Title: Cupriavidus metallidurans Rmet_1696, DUF2950 domain-containing protein

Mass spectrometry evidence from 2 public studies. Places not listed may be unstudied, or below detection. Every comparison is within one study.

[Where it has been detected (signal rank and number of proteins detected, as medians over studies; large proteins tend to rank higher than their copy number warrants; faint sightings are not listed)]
  cultured cells: no. 660 of 1900 (2 studies, 180 to 1100)

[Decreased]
  Cupriavidus metallidurans CH34 cells in mineral water | copper (24 h) vs untreated | 2.8x (n=3)
  Cupriavidus metallidurans CH34 cells in mineral water | copper ions (2 days) vs untreated | 6.6x (n=3)
  Cupriavidus metallidurans CH34 cells in mineral water | copper ions (3 days) vs untreated | 5.5x (n=3)
  Cupriavidus metallidurans CH34 cells in mineral water | copper ions (4 days) vs untreated | 7.2x (n=3)